NCU01399 Short chain dehydrogenase/reductase family protein in Neurospora crassa [Q7S762]

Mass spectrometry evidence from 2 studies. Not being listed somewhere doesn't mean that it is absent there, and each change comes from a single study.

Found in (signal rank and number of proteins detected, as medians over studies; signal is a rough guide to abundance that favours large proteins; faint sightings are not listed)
  mycelium [rank 1800 of 3600 (1 study)]
  cultured cells [rank 1800 of 3600 (1 study)]
  conidia [rank 1800 of 3600 (1 study)]